Homo sapiens PTPRK (Receptor-type tyrosine-protein phosphatase kappa) (entries 1 to 251 of 503)

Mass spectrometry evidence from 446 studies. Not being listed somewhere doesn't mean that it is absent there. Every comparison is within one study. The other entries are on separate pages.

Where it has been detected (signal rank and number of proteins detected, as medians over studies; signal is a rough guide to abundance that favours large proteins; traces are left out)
• MRC-5 cells  rank 820 of 5900 (1 study)
• cardiac organoids  rank 980 of 6600 (1 study)
• LS1034 cells  rank 1200 of 7900 (1 study)
• MRC-5 cells (Homo sapiens with Simian adenovirus Y25 with Severe acute respiratory syndrome coronavirus 2)  rank 1100 of 5900 (1 study)
• SU.86.86 cells  rank 1400 of 7900 (1 study)
• ARPE-19 cells  rank 1400 of 8300 (1 study)
• amniotic fluid  rank 730 of 1800 (1 study)
• HFFF2 cells  rank 1500 of 6700 (1 study)
• mesangial cells  rank 1500 of 6800 (1 study)
• renal proximal tubular epithelial cells (Homo sapiens with BK polyomavirus)  rank 1600 of 7500 (1 study)
• N/TERT-1 keratinocytes  rank 1600 of 6900 (1 study)
• bronchial epithelial cells (Homo sapiens with Severe acute respiratory syndrome coronavirus 2)  rank 1400 of 5400 (1 study)
• motor cortex  rank 1100 of 3000 (1 study)
• renal proximal tubular epithelial cells  rank 1700 of 7500 (1 study)
• urothelial cells (Homo sapiens with BK polyomavirus)  rank 1800 of 7500 (1 study)
• endothelial colony forming cells  rank 1900 of 8300 (1 study)
• urothelial cells  rank 1800 of 7500 (1 study)
• HCCLM3 cells  rank 1600 of 5800 (1 study)
• HBLAK cells  rank 1000 of 2400 (1 study)
• urine  rank 960 of 2100 (4 studies, 740 to 1100)
• choroid plexus organoids  rank 1700 of 6300 (1 study)
• bronchial epithelial cells  rank 1600 of 5500 (1 study)
• NUGC cells  rank 1000 of 2200 (1 study)
• bronchial epithelial cells (Homo sapiens with Severe acute respiratory syndrome-related coronavirus)  rank 1600 of 5400 (1 study)
• proximal tubular epithelial cells  rank 1800 of 6400 (1 study)
• cerebrospinal fluid  rank 790 of 1200 (7 studies, 540 to 920)
• kidney tubular epithelial cells  rank 2200 of 9200 (1 study)
• colon mucosa  rank 1600 of 4900 (1 study)
• MDA-MB-468 cells  rank 1800 of 6200 (4 studies, 1500 to 3700)
• LS180 cells  rank 2600 of 11000 (1 study)
• 1BR3-hTERT cells  rank 2200 of 7400 (1 study)
• BT-549 cells  rank 2000 of 5900 (4 studies, 1400 to 3000)
• prostate cancer organoids  rank 2200 of 7100 (1 study)
• kidney  rank 1900 of 5400 (2 studies, 1500 to 2300)
• colon goblet cells  rank 2100 of 6800 (1 study)
• GAMG cells  rank 2200 of 7000 (2 studies, 2000 to 2400)
• HT-29 cells  rank 2500 of 9100 (3 studies, 1300 to 4100)
• HFFF-TERT fibroblasts (Homo sapiens with Human betaherpesvirus 5)  rank 2200 of 7000 (2 studies, 2100 to 2400)
• colorectal cancer organoids  rank 2100 of 6200 (3 studies, 1100 to 4200)
• colorectal adenoma  rank 2100 of 6300 (2 studies, 1800 to 2400)
• OECM-1 cells  rank 2300 of 6700 (1 study)
• endothelial cells  rank 1800 of 4300 (1 study)
• DLD-1 cells  rank 2300 of 6600 (5 studies, 960 to 4700)
• kidney cortex  rank 2300 of 6200 (1 study)
• SW1710 cells  rank 1400 of 2500 (1 study)
• astrocytes  rank 2000 of 4800 (2 studies, 1100 to 3000)
• D283 Med cells  rank 2900 of 9600 (1 study)
• Caco-2 cells  rank 2500 of 6800 (3 studies, 1500 to 2900)
• Calu-3 cells (Homo sapiens with Severe acute respiratory syndrome coronavirus 2)  rank 2600 of 7400 (4 studies, 1500 to 2900)
• induced hepatocytes  rank 2300 of 5900 (1 study)
• KYSE-270 cells  rank 2700 of 8300 (1 study)
• SW1990 cells  rank 2500 of 7000 (1 study)
• prefrontal cortex  rank 2800 of 8500 (1 study)
• MCF-7 cells  rank 2500 of 6400 (19 studies, middle half 2100 to 3800)
• keratinocytes  rank 2000 of 4400 (2 studies, 1700 to 2400)
• pancreas  rank 2500 of 6300 (2 studies, 1100 to 3900)
• HPNE cells  rank 2200 of 4900 (1 study)
• stem cell-derived cardiomyocyte aggregates  rank 2000 of 4000 (1 study)
• Hep3B2.1-7 cells  rank 2600 of 6600 (1 study)
• osteoblasts  rank 2700 of 7100 (1 study)
• HFFF-TERT fibroblasts (Homo sapiens with human cytomegalovirus)  rank 2500 of 5800 (1 study)
• Calu-3 cells  rank 2800 of 7400 (2 studies, 2600 to 3000)
• fibroblasts (Homo sapiens with Human betaherpesvirus 5)  rank 2700 of 6900 (1 study)
• cancer-associated fibroblasts  rank 2700 of 6700 (2 studies, 2600 to 2700)
• lentoid bodies  rank 3000 of 8700 (1 study)
• THP-1 macrophages (Homo sapiens with Vaccinia virus)  rank 2800 of 7200 (1 study)
• NUGC-4 cells  rank 1600 of 2300 (1 study)
• SK-OV-3 cells  rank 2100 of 3900 (1 study)
• SNU-423 cells  rank 2700 of 6600 (1 study)
• organotypic epidermis  rank 2700 of 6700 (1 study)
• colon organoids  rank 1900 of 3300 (3 studies, 1100 to 2000)
• transplanted colon organoids  rank 2300 of 4700 (1 study)
• foreskin fibroblasts  rank 2900 of 7200 (1 study)
• fibroblasts  rank 2900 of 7300 (3 studies, 2300 to 4100)
• soleus muscle  rank 2600 of 5800 (1 study)
• THP-1 macrophages  rank 2700 of 6300 (2 studies, 2400 to 3000)
• VM-Cub-1 cells  rank 1700 of 2400 (1 study)
• SNU-C5 cells (Homo sapiens with Escherichia coli)  rank 3200 of 9100 (1 study)
• HFE145 cells  rank 1700 of 2400 (1 study)
• 1321N1 cells  rank 3500 of 11000 (1 study)
• fibroblasts (Homo sapiens with Murine respirovirus)  rank 2900 of 7300 (1 study)
• embryonic stem cells  rank 3300 of 9000 (3 studies, 3200 to 5500)
• HaCaT cells  rank 2900 of 7100 (4 studies, 2600 to 4100)
• hTERT RPE-1 cells  rank 3000 of 7800 (2 studies, 2600 to 3500)
• Ewing sarcoma cells  rank 2900 of 7300 (1 study)
• SNU-387 cells  rank 2700 of 6300 (2 studies, 2200 to 3200)
• SCaBER cells  rank 2500 of 5400 (1 study)
• SNU-C5 cells  rank 3100 of 8000 (1 study)
• iPSC-derived neural cells  rank 3200 of 8300 (1 study)
• giant cell tumor of bone cells  rank 2900 of 7000 (1 study)
• U251 cells  rank 2600 of 5700 (2 studies, 2200 to 3100)
• brain microvascular endothelial cells  rank 2600 of 5300 (1 study)
• glioblastoma cells  rank 3300 of 8700 (2 studies, 2600 to 4000)
• HPAC cells  rank 2800 of 6100 (1 study)
• HaCaT cells (Homo sapiens with Human alphaherpesvirus 1)  rank 2700 of 5800 (1 study)
• A673 cells  rank 2800 of 6300 (1 study)
• patient-derived tumoroids  rank 2900 of 6600 (1 study)
• cardiac fibroblasts  rank 2300 of 3900 (1 study)
• HT-1080 cells  rank 3300 of 8500 (2 studies, 3200 to 3400)
• kidney tubulointerstitium  rank 3000 of 6800 (1 study)
• Huh7 cells (Homo sapiens with SARS coronavirus)  rank 2900 of 6500 (1 study)
• LS174T cells  rank 2800 of 6000 (1 study)
• intestinal organoid monolayers (Homo sapiens with microbial community)  rank 2900 of 6300 (1 study)
• BJ-5ta cells  rank 2900 of 6400 (1 study)
• HFF-1 cells  rank 3100 of 7200 (2 studies, 2600 to 3600)
• HepG2 cells  rank 3100 of 7000 (16 studies, middle half 2300 to 3500)
• enteroids  rank 2900 of 6300 (1 study)
• HFF-1 cells (Homo sapiens with Human betaherpesvirus 5)  rank 2600 of 5100 (1 study)
• VCaP cells  rank 3100 of 7100 (1 study)
• HFFF2 cells (Homo sapiens with Human betaherpesvirus 5)  rank 3100 of 6800 (1 study)
• iPSC-derived cardiomyocytes  rank 3000 of 6500 (3 studies, 2700 to 3800)
• KM12L4a cells  rank 2800 of 5600 (1 study)
• PSN1 cells  rank 3600 of 8900 (1 study)
• BT-20 cells  rank 3400 of 8100 (1 study)
• MOLT-4 cells  rank 2700 of 5000 (1 study)
• bone marrow mesenchymal stromal cells  rank 2900 of 5800 (1 study)
• pericytes (Homo sapiens with Severe acute respiratory syndrome coronavirus 2)  rank 3100 of 6500 (1 study)
• pericytes  rank 3100 of 6500 (1 study)
• Huh7 cells  rank 3300 of 7600 (7 studies, 760 to 4600)
• MDA-MB-231 cells  rank 3100 of 6600 (9 studies, middle half 3000 to 4000)
• HFFF-TERT fibroblasts (Homo sapiens with Vaccinia virus)  rank 3200 of 6900 (2 studies, 3000 to 3400)
• HFFF-TERT fibroblasts  rank 3200 of 6900 (2 studies, 2800 to 3500)
• NCI-H660 cells  rank 3800 of 9500 (1 study)
• H4 cells  rank 2800 of 5100 (1 study)
• Hs 578T cells  rank 2900 of 5500 (1 study)
• pericytes (Homo sapiens with Human immunodeficiency virus 1 with Severe acute respiratory syndrome coronavirus 2)  rank 3200 of 6500 (1 study)
• Huh7 cells (Homo sapiens with Severe acute respiratory syndrome coronavirus 2)  rank 3400 of 7600 (1 study)
• NCI-H1568 cells  rank 3300 of 7200 (1 study)
• MCF10A cells  rank 3400 of 7400 (3 studies, 2500 to 4500)
• dermal lymphatic endothelial cells  rank 2700 of 4600 (1 study)
• PC-3 cells  rank 3400 of 7500 (3 studies, 2800 to 4500)
• astrocytes (Homo sapiens with Human immunodeficiency virus 1 with Severe acute respiratory syndrome coronavirus 2)  rank 2900 of 5600 (1 study)
• KGN cells  rank 2700 of 4600 (2 studies, 2200 to 3100)
• gingival fibroblasts (Homo sapiens with Human alphaherpesvirus 1)  rank 2800 of 5200 (1 study)
• dermal microvascular endothelial cells  rank 3200 of 6500 (1 study)
• Caco-2 cells (Homo sapiens with Severe acute respiratory syndrome coronavirus 2)  rank 2900 of 5200 (3 studies, 2100 to 3300)
• SCC13 cells  rank 2700 of 4400 (1 study)
• LX-2 cells  rank 3500 of 7300 (2 studies, 3400 to 3500)
• exocrine pancreas  rank 3300 of 6700 (1 study)
• astrocytes (Homo sapiens with Severe acute respiratory syndrome coronavirus 2)  rank 3000 of 5600 (1 study)
• ovarian carcinoma  rank 2700 of 4400 (1 study)
• low-grade serous ovarian carcinoma cell lines  rank 3000 of 5500 (1 study)
• tumor  rank 3200 of 6200 (1 study)
• PEO1 cells  rank 3300 of 6300 (1 study)
• SK-MEL-28 cells  rank 4300 of 11000 (1 study)
• cultured breast cell line  rank 3400 of 6900 (1 study)
• colorectal tumor  rank 3700 of 8000 (2 studies, 3500 to 4000)
• HUVEC-CS cells  rank 3200 of 5900 (1 study)
• femoral artery  rank 2500 of 3600 (1 study)
• CuFi-5 cells  rank 2500 of 3700 (1 study)
• intestinal epithelial cell monolayers  rank 3100 of 5500 (1 study)
• T47D cells  rank 3500 of 6900 (1 study)
• VL-17A cells  rank 3300 of 6100 (1 study)
• RPTEC/TERT1 cells  rank 2700 of 4000 (1 study)
• gastric cancer cell lines  rank 3700 of 7500 (1 study)
• COR-L24 cells  rank 3900 of 8500 (1 study)
• KBM-7 cells  rank 3700 of 7500 (1 study)
• bone marrow mesenchymal stem cells  rank 3600 of 7100 (1 study)
• BT-474 cells  rank 3200 of 5800 (4 studies, 2600 to 4200)
• 22Rv1 cells  rank 3600 of 7300 (1 study)
• mesenchymal stem cells  rank 3600 of 7200 (2 studies, 3500 to 3800)
• AsPC-1 cells  rank 3500 of 6700 (1 study)
• HUVEC  rank 4000 of 8500 (3 studies, 3000 to 4400)
• retinal pigment epithelium  rank 3700 of 7100 (1 study)
• bladder cancer cell lines  rank 3000 of 4900 (1 study)
• U-87 MG cells  rank 3800 of 7400 (3 studies, 2100 to 4000)
• blood outgrowth endothelial cells  rank 4000 of 8300 (1 study)
• kidney organoids  rank 2900 of 4200 (1 study)
• HAP1 cells  rank 4000 of 8300 (2 studies, 3800 to 4300)
• skin fibroblasts  rank 3400 of 5700 (3 studies, 2500 to 4200)
• nasal epithelium ALI culture  rank 2900 of 4300 (1 study)
• aortic endothelial cells  rank 4200 of 8600 (1 study)
• DKFZ-BT66 cells  rank 3400 of 5700 (1 study)
• iPSC-derived retinal pigment epithelium  rank 3900 of 7600 (1 study)
• osteosarcoma cells  rank 3800 of 7100 (1 study)
• Jurkat cells  rank 3800 of 7100 (8 studies, middle half 2800 to 4600)
• frontal cortex  rank 3300 of 5500 (2 studies, 2500 to 4200)
• brain endothelial cells  rank 4200 of 8500 (1 study)
• HCT116 cells  rank 4300 of 8800 (4 studies, 3100 to 6100)
• EBC-1 cells  rank 3800 of 7100 (1 study)
• dermal fibroblasts  rank 3500 of 5900 (5 studies, 2400 to 4000)
• cortical organoids  rank 3600 of 6100 (1 study)
• SK-N-BE(2) cells  rank 3600 of 6000 (1 study)
• iPSC-derived astrocytes  rank 3800 of 6900 (2 studies, 3800 to 3900)
• 293T cells (Homo sapiens with Severe acute respiratory syndrome coronavirus 2)  rank 4000 of 7600 (1 study)
• 293T cells  rank 4000 of 7600 (1 study)
• SUM159PT cells  rank 3500 of 5600 (3 studies, 2500 to 4700)
• valve interstitial cells  rank 4100 of 7600 (1 study)
• umbilical vein endothelial cells  rank 3700 of 6200 (2 studies, 3400 to 3900)
• cancer cell lines  rank 3800 of 6600 (1 study)
• OVCAR-3 cells  rank 4400 of 8700 (2 studies, 4100 to 4600)
• liver metastasis  rank 3900 of 7000 (1 study)
• A549 cells  rank 4100 of 7700 (10 studies, middle half 3600 to 4600)
• A-498 cells  rank 4100 of 7400 (1 study)
• U2OS cells  rank 4300 of 8300 (4 studies, 3300 to 5300)
• lung  rank 4700 of 9800 (2 studies, 4400 to 5000)
• RCC4 cells  rank 3800 of 6300 (1 study)
• TIG-3 cells  rank 3900 of 6700 (1 study)
• cardiac endothelial cells  rank 4400 of 8400 (1 study)
• Huh7 cells (Homo sapiens with MERS coronavirus)  rank 4000 of 6900 (1 study)
• Capan-2 cells  rank 3400 of 4900 (1 study)
• SW1463 cells  rank 4500 of 8600 (1 study)
• HEK293 cells  rank 4200 of 7500 (15 studies, middle half 3700 to 4700)
• prostate cancer cells  rank 4500 of 8400 (2 studies, 2400 to 6500)
• cerebral organoids  rank 4100 of 6900 (2 studies, 3300 to 4800)
• metastatic pancreatic ductal adenocarcinoma tumor  rank 4100 of 7000 (1 study)
• kidney endothelial cells  rank 4500 of 8500 (1 study)
• NCI-H292 cells  rank 3800 of 6000 (1 study)
• pancreatic tumor  rank 4500 of 8200 (2 studies, 4100 to 4900)
• JHOC-5 cells  rank 4100 of 6900 (2 studies, 3300 to 4900)
• liver endothelial cells  rank 4600 of 8400 (1 study)
• breast  rank 4300 of 7300 (1 study)
• exocrine pancreas parenchyma  rank 3800 of 5900 (1 study)
• lung endothelial cells  rank 4700 of 8500 (1 study)
• A431 cells  rank 4600 of 8000 (2 studies, 3800 to 5300)
• CD4+ T cells  rank 4500 of 7700 (1 study)
• pancreatic cancer cells  rank 4100 of 6300 (1 study)
• KM12SM cells  rank 4200 of 6700 (1 study)
• ovarian tumor  rank 4400 of 7300 (3 studies, 3100 to 5000)
• KM12C cells  rank 4200 of 6800 (1 study)
• white matter  rank 4300 of 6900 (1 study)
• iPSC-derived cardiac cells  rank 4300 of 6800 (1 study)
• Merkel cell carcinoma xenograft tumor (Homo sapiens with Mus musculus)  rank 5400 of 11000 (1 study)
• MCF7 and T47D cells  rank 4500 of 7400 (1 study)
• cervical squamous cell carcinoma cells  rank 4200 of 6300 (1 study)
• induced pluripotent stem cells  rank 4700 of 7800 (9 studies, middle half 3800 to 5100)
• hESC-derived organoids  rank 4600 of 7200 (1 study)
• MD55A3 cells  rank 4800 of 7700 (1 study)
• A549-ACE2 cells  rank 4400 of 6300 (1 study)
• embryoid bodies  rank 4700 of 7200 (1 study)
• placenta barrier model  rank 4800 of 7200 (1 study)
• cholangiocytes  rank 4800 of 7500 (1 study)
• A549 cells (Homo sapiens with Influenza A virus)  rank 5300 of 8800 (2 studies, 4900 to 5600)
• fibroblasts (Homo sapiens with human cytomegalovirus)  rank 4600 of 6600 (1 study)
• Flp-In 293 cells  rank 5000 of 7700 (1 study)
• SW620 cells  rank 4900 of 7300 (2 studies, 4600 to 5300)
• SW480 cells  rank 5100 of 7900 (1 study)
• JJN-3 cells  rank 5300 of 8400 (1 study)
• HEK293T cells  rank 5300 of 8500 (5 studies, 3800 to 5900)
• iPSC-derived astrocytes (Homo sapiens with JC polyomavirus)  rank 5100 of 7600 (1 study)
• LM2 cells  rank 4900 of 7100 (1 study)
• glioma stem cells  rank 4900 of 7000 (1 study)
• HEK293 Flp-In cells  rank 5400 of 8400 (1 study)
• NCI-H1975 cells  rank 5300 of 7900 (1 study)
• T-REx-293 cells  rank 5700 of 8900 (1 study)
• OPM-2 cells  rank 5500 of 8100 (1 study)
• head and neck squamous cell carcinoma tumor  rank 6000 of 9200 (1 study)
• Flp-In T-REx 293 cells  rank 5700 of 8300 (1 study)
• NCI-H929 cells  rank 5800 of 8500 (1 study)
• PANC-1 cells  rank 5800 of 8600 (1 study)

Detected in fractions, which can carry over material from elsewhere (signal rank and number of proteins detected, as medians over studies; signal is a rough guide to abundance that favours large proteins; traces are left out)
• REH cells, cell surface  rank 14 of 2300 (1 study)